# Os01g0934000 (Os01g0934000 protein), Oryza sativa [Q0JGA7]

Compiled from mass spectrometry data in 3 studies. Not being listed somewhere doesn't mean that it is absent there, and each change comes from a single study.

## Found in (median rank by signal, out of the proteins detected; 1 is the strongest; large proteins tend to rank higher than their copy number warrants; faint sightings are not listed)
  seed — no. 2500 of 6000 (1 study)
  seedling — no. 2900 of 4200 (1 study)
  leaf — no. 3900 of 7000 (2 studies, 2700 to 5100)

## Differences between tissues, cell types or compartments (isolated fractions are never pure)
  Oryza sativa; seed vs leaf: 2.7-fold higher (n=3)